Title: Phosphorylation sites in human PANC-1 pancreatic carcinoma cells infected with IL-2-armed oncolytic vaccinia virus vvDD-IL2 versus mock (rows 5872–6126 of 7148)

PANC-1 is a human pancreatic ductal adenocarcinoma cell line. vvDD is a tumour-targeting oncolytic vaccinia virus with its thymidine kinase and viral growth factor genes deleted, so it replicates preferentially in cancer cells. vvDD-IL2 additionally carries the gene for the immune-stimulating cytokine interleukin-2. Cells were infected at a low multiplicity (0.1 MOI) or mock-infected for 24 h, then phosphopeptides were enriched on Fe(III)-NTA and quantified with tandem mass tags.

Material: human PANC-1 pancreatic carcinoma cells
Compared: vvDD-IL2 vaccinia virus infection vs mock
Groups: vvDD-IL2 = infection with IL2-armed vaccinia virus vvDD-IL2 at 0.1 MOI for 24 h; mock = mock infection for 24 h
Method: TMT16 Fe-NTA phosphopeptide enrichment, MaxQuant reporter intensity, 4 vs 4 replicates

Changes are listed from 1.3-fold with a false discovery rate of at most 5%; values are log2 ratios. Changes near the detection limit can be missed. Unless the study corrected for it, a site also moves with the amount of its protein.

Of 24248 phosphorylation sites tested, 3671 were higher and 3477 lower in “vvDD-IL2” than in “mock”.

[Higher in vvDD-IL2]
TAF15 S97 [Q92804] [+0.5]
SRSF7 S183 [Q16629] [+0.5]
TDRD3 S256 [Q9H7E2] [+0.5]
JCAD S1156 [Q9P266] [+0.5]
EPB41 S521 [P11171] [+0.5]
SH3KBP1 S455 [Q96B97] [+0.5]
SH3BP5 S410 [O60239] [+0.5]
XRN1 S1299 [Q8IZH2] [+0.5]
DLGAP5 S67 [Q15398] [+0.5]
ELAVL1 S2 [Q15717] [+0.5]
SPECC1 T140 [Q5M775] [+0.5]
KLC2 S537 [Q9H0B6] [+0.5]
WDR83OS S7 [Q9Y284] [+0.5]
RBM14 S631 [Q96PK6] [+0.5]
HOMER3 S159 [Q9NSC5] [+0.5]
PHTF2 S279 [Q8N3S3] [+0.5]
ZFP36L2 T38 [P47974] [+0.5]
SRSF7 S213 and/or S215 and/or S217 [Q16629] [+0.5]
ZCCHC8 T342 [Q6NZY4] [+0.5]
PHACTR4 S590 [Q8IZ21] [+0.5]
RIC1 S1017 [Q4ADV7] [+0.5]
ZC3HC1 S407 [Q86WB0] [+0.5]
YLPM1 S1100 [P49750] [+0.5]
TMUB2 S120 [Q71RG4] [+0.5]
DHX15 S37 [O43143] [+0.5]
NES S831 [P48681] [+0.5]
GIPC1 S232 [O14908] [+0.5]
LARP7 S258 [Q4G0J3] [+0.5]
RDX S533 [P35241] [+0.5]
NUFIP2 S616 [Q7Z417] [+0.5]
SRSF6 S86 [Q13247] [+0.5]
OPG129 S7 [P06440] from Vaccinia virus [+0.5]
SLC38A1 S56 [Q9H2H9] [+0.5]
TNKS1BP1 S1297 [Q9C0C2] [+0.5]
MATR3 T150 [P43243] [+0.5]
PAG1 S229 [Q9NWQ8] [+0.5]
TRERF1 S494 [Q96PN7] [+0.5]
ZNF609 S446 [O15014] [+0.5]
VTI1B S179 [Q9UEU0] [+0.5]
CIR1 S392 and/or S394 [Q86X95] [+0.5]
INTS6 S804 [Q9UL03] [+0.5]
CYB561 S250 [P49447] [+0.5]
PTGER4 S245 [P35408] [+0.5]
ABCC3 S908 [O15438] [+0.5]
LARP7 S5 [Q4G0J3] [+0.5]
HP1BP3 S6 [Q5SSJ5] [+0.5]
CIR1 S390 [Q86X95] [+0.5]
NOTCH2 S2115 [Q04721] [+0.5]
PSMD2 T24 [Q13200] [+0.5]
FGFR3 S444 [P22607] [+0.5]
PVR T416 [P15151] [+0.5]
SRRM2 S1762 [Q9UQ35] [+0.5]
BCAP29 S216 [Q9UHQ4] [+0.5]
PAK1 S223 [Q13153] [+0.5]
LMNA S632 [P02545] [+0.5]
PALS1 S84 [Q8N3R9] [+0.5]
ARHGAP26 S588 [Q9UNA1] [+0.5]
TNKS1BP1 S221 [Q9C0C2] [+0.5]
PA2G4 T11 [Q9UQ80] [+0.5]
ZC3H13 S486 [Q5T200] [+0.5]
HNRNPU S59 [Q00839] [+0.5]
TPR S1838 [P12270] [+0.5]
TMEM115 T350 [Q12893] [+0.5]
PNN S692 [Q9H307] [+0.5]
KRT18 S44 [P05783] [+0.5]
COIL S235 [P38432] [+0.5]
GNB1 S2 [P62873] [+0.5]
PHC3 S862 [Q8NDX5] [+0.5]
ARFGAP1 S128 [Q8N6T3] [+0.5]
ZNF41 Y565 [P51814] [+0.5]
SUCO S1081 [Q9UBS9] [+0.5]
SAFB S803 [Q15424] [+0.5]
PEAK1 S861 [Q9H792] [+0.5]
ZNF652 S139 [Q9Y2D9] [+0.5]
ERCC6L S1181 [Q2NKX8] [+0.5]
ARHGEF10 S379 [O15013] [+0.5]
CD2BP2 S195 [O95400] [+0.5]
SAFB2 S832 [Q14151] [+0.5]
ERCC6L S984 [Q2NKX8] [+0.5]
RBMX S174 [P38159] [+0.5]
NCOA5 S51 [Q9HCD5] [+0.5]
PRP4K T439 [Q13523] [+0.5]
GSDMD S252 [P57764] [+0.5]
SRP72 T538 [O76094] [+0.5]
SAFB S234 [Q15424] [+0.5]
AHCTF1 S1437 [Q8WYP5] [+0.5]
SRRM2 S1925 [Q9UQ35] [+0.5]
POLR1F S328 [Q3B726] [+0.5]
PAFAH1B2 S2 [P68402] [+0.5]
SRRM2 S1219 [Q9UQ35] [+0.5]
SRRM2 S150 [Q9UQ35] [+0.5]
APEX2 S407 [Q9UBZ4] [+0.5]
AHCTF1 S1878 [Q8WYP5] [+0.5]
TCOF1 S1469 [Q13428] [+0.5]
RAB32 S152 [Q13637] [+0.5]
SERBP1 S53 [Q8NC51] [+0.5]
UBAP2L S300 [Q14157] [+0.5]
KMT2A S2869 [Q03164] [+0.5]
MYCBP2 S3931 [O75592] [+0.5]
KDM5A S225 [P29375] [+0.5]
FLVCR1 T69 [Q9Y5Y0] [+0.5]
NF1 T467 [P21359] [+0.5]
BOD1L1 S2954 [Q8NFC6] [+0.5]
LRCH4 S313 [O75427] [+0.5]
SRRM2 S1028 [Q9UQ35] [+0.5]
POLR1D S110 [P0DPB5] [+0.5]
SRRM2 S2677 [Q9UQ35] [+0.5]
TOP2B S1449 [Q02880] [+0.5]
ZNF318 S501 [Q5VUA4] [+0.5]
HNRNPC S239 [P07910] [+0.5]
SF3A1 S320 [Q15459] [+0.5]
ZNF691 S315 [Q5VV52] [+0.5]
PHACTR4 S116 [Q8IZ21] [+0.5]
ING2 S160 [Q9H160] [+0.5]
KRT18 S53 [P05783] [+0.5]
SRRM2 S1764 [Q9UQ35] [+0.5]
GTF3C1 T1873 [Q12789] [+0.5]
SETX S1366 [Q7Z333] [+0.5]
RREB1 S1134 and/or S1135 [Q92766] [+0.5]
PSMD3 T43 [O43242] [+0.5]
KRR1 S5 [Q13601] [+0.5]
VIM S34 [P08670] [+0.5]
MLLT4 S564 [J3KN01] [+0.5]
CAT S515 [P04040] [+0.5]
SRRM2 S1923 [Q9UQ35] [+0.5]
MMTAG2 S233 [Q9BU76] [+0.5]
ITPRID2 S1060 [P28290] [+0.5]

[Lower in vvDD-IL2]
CALCOCO2 S390 [Q13137] [-0.4]
MAP3K3 S250 [Q99759] [-0.4]
LARP4B S718 [Q92615] [-0.4]
PPRC1 T173 [Q5VV67] [-0.4]
SMAD1 S11 [Q15797] [-0.4]
SNX24 S113 [Q9Y343] [-0.4]
MKI67 T1261 [P46013] [-0.4]
LARP1 T273 [Q6PKG0] [-0.4]
TAOK1 T576 [Q7L7X3] [-0.4]
MID2 S116 [Q9UJV3] [-0.4]
TUT4 S49 [Q5TAX3] [-0.4]
CCDC88A S1652 [Q3V6T2] [-0.4]
HPS3 S462 [Q969F9] [-0.4]
UBAP2L S454 [Q14157] [-0.4]
MZT2B S139 [Q6NZ67] [-0.4]
PHLDB1 S324 [Q86UU1] [-0.4]
INTS12 S427 [Q96CB8] [-0.4]
MSL1 S442 [Q68DK7] [-0.4]
STK39 T354 [Q9UEW8] [-0.4]
SVIL S1120 [O95425] [-0.4]
LIMK1 S310 [P53667] [-0.4]
DNAJB6 S15 [O75190] [-0.4]
MAP7D1 S280 [Q3KQU3] [-0.4]
CTNND1 S244 [O60716] [-0.4]
CEP170 S930 and/or S933 [Q5SW79] [-0.4]
DOCK7 S30 [Q96N67] [-0.4]
ZC3H15 S12 [Q8WU90] [-0.4]
KPNA2 S62 [P52292] [-0.4]
SVIL S968 [O95425] [-0.4]
SPECC1 S654 [Q5M775] [-0.4]
TOP2B S1466 [Q02880] [-0.4]
REPIN1 S27 [Q9BWE0] [-0.4]
NCL S563 [P19338] [-0.4]
AHNAK2 S4151 [Q8IVF2] [-0.4]
NKD2 S394 [Q969F2] [-0.4]
CASP8AP2 T793 [Q9UKL3] [-0.4]
TRIP12 S16 [Q14669] [-0.4]
TRPS1 S892 [Q9UHF7] [-0.4]
SMG1 S1158 [Q96Q15] [-0.4]
AEBP2 S141 [Q6ZN18] [-0.4]
ARAF S269 [P10398] [-0.4]
CARMIL2 S1246 [Q6F5E8] [-0.4]
MICAL3 S1649 [Q7RTP6] [-0.4]
CAMSAP2 S1148 [Q08AD1] [-0.4]
KDM5B S1383 [Q9UGL1] [-0.4]
MARF1 S1093 [Q9Y4F3] [-0.4]
CENPC S261 [Q03188] [-0.4]
FAM219B S91 [Q5XKK7] [-0.4]
ALKBH5 S384 [Q6P6C2] [-0.4]
ARHGEF12 S1389 [Q9NZN5] [-0.4]
RANBP2 T2613 [P49792] [-0.4]
PRAG1 S729 [Q86YV5] [-0.4]
DYNC1LI2 S446 [O43237] [-0.4]
MKI67 S2814 [P46013] [-0.4]
INPPL1 S1003 [O15357] [-0.4]
AHNAK S4522 [Q09666] [-0.4]
MID1 S96 [O15344] [-0.4]
ZBTB4 T797 [Q9P1Z0] [-0.4]
PRKCA T497 [P17252] [-0.4]
EIF3E S399 [P60228] [-0.4]
LIN9 S76 [Q5TKA1] [-0.4]
NADK S64 [O95544] [-0.4]
KRT19 S13 [P08727] [-0.4]
EIF4ENIF1 S136 [Q9NRA8] [-0.4]
TNRC18 S1540 [O15417] [-0.4]
RACGAP1 S185 [Q9H0H5] [-0.4]
CDK12 T893 [Q9NYV4] [-0.4]
TMPO T355 [P42167] [-0.4]
KMT2E S1444 [Q8IZD2] [-0.4]
OXR1 S91 [Q8N573] [-0.4]
IRF2BP1 S436 [Q8IU81] [-0.4]
RBBP8 T315 [Q99708] [-0.4]
NCL T367 [P19338] [-0.4]
ZNF263 S178 [O14978] [-0.4]
ZNF148 Y345 and/or Y349 [Q9UQR1] [-0.4]
MAP1B S937 [P46821] [-0.4]
MAP4 T512 [P27816] [-0.4]
MICALL2 T330 [Q8IY33] [-0.4]
MKI67 T328 [P46013] [-0.4]
DIP2B T283 [Q9P265] [-0.4]
WASHC2A T331 [Q641Q2] [-0.4]
DDX1 S481 [Q92499] [-0.4]
BCAP31 S216 [P51572] [-0.4]
MAP7D2 S290 [Q96T17] [-0.4]
INPP5F S827 [Q9Y2H2] [-0.4]
LDB1 S302 [Q86U70] [-0.4]
PAK2 T154 [Q13177] [-0.4]
KIF1C T1083 [O43896] [-0.4]
LRCH4 S589 [O75427] [-0.4]
DBF4 S571 [Q9UBU7] [-0.4]
NCAPG S973 [Q9BPX3] [-0.4]
TSC2 S1387 [P49815] [-0.4]
RAB28 S4 [P51157] [-0.4]
TMPO S222 [P42167] [-0.4]
YY1AP1 S724 [Q9H869] [-0.4]
EIF4G1 S1596 [Q04637] [-0.4]
LYST S2105 [Q99698] [-0.4]
MAP7D3 S461 [Q8IWC1] [-0.4]
VPS13D S2435 [Q5THJ4] [-0.4]
BAZ2B S1618 [Q9UIF8] [-0.4]
SBNO1 S794 [A3KN83] [-0.4]
RIC8A S436 [Q9NPQ8] [-0.4]
NPHP3 S44 [Q7Z494] [-0.4]
ARFGEF2 S227 [Q9Y6D5] [-0.4]
HSF1 S363 [Q00613] [-0.4]
NR2C2 S46 [P49116] [-0.4]
PTPN3 S359 [P26045] [-0.4]
ARID2 S689 [Q68CP9] [-0.4]
BPTF S1231 [Q12830] [-0.4]
RSL1D1 S400 [O76021] [-0.4]
ZNF518A S655 [Q6AHZ1] [-0.4]
SNX3 S72 [O60493] [-0.4]
TNIP1 S442 [Q15025] [-0.4]
ERBIN S440 [Q96RT1] [-0.4]
TOP2A S1471 [P11388] [-0.4]
ATXN2 S772 [Q99700] [-0.4]
NIFK T238 [Q9BYG3] [-0.4]
LARP1 S861 [Q6PKG0] [-0.4]
CDC6 S45 [Q99741] [-0.4]
NASP S127 [P49321] [-0.4]
PDE4DIP S740 [Q5VU43] [-0.4]
MIS18A S39 and/or S40 [Q9NYP9] [-0.4]
SLC44A2 T14 [Q8IWA5] [-0.4]
FAF1 S270 [Q9UNN5] [-0.4]
NSMCE1 S251 [Q8WV22] [-0.4]
ARNT S77 [P27540] [-0.4]
RASAL2 T620 [Q9UJF2] [-0.4]
RAPH1 S955 [Q70E73] [-0.4]